## AT-rich interactive domain-containing protein 1A (I79_016195), Cricetulus griseus

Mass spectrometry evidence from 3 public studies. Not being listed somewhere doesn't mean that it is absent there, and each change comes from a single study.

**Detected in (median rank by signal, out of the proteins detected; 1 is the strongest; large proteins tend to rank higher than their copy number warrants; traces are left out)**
• CHO-K1GS cells [#940 of 4700 (1 study)]
• CHO-K1 cells [#1900 of 4400 (3 studies, 1500 to 3300)]

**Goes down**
• stationary phase (168 h) vs exponential growth phase (96 h) — non-antibody-producing CHO-K1GS cells grown in shake-flask culture — 1.7x (n=4)